== LOC106590610 T-complex protein 1 subunit epsilon in Salmo salar ==

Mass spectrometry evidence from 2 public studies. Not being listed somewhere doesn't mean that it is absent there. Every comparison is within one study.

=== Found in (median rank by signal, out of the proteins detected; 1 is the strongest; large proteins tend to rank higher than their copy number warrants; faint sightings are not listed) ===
- skin mucus [no. 460 of 860 (1 study)]
- pituitary gland [no. 2400 of 9400 (1 study)]
- medulla oblongata [no. 3400 of 9100 (1 study)]
- telencephalon [no. 3800 of 9700 (1 study)]
- cerebellum [no. 4200 of 9300 (1 study)]
- optic tectum [no. 4600 of 9400 (1 study)]